CACNG1, Voltage-dependent calcium channel gamma-1 subunit in Sus scrofa

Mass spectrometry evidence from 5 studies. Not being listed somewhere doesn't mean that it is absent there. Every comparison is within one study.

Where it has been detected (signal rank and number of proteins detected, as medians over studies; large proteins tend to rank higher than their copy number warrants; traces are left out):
- fermented sausage (Sus scrofa with Lactococcus lactis)  #210 of 1900 (1 study)
- skeletal muscle  #380 of 780 (1 study)
- triceps brachii muscle  #570 of 950 (1 study)
- longissimus dorsi muscle  #1400 of 5100 (1 study)
- skeletal muscle (upper arm)  #1100 of 1600 (1 study)
- skeletal muscle  #1500 of 2600 (2 studies, 940 to 2000)